MTURN Maturin in Equus caballus [A0A9L0S405]

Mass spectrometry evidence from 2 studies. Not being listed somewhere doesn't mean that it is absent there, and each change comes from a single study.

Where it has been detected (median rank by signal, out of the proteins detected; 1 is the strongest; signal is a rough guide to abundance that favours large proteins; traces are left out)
- articular cartilage [#1700 of 3000 (1 study)]
- superficial digital flexor tendon [#2500 of 4600 (1 study)]
- common digital extensor tendon [#2400 of 3800 (1 study)]
- deep digital flexor tendon [#2500 of 3900 (1 study)]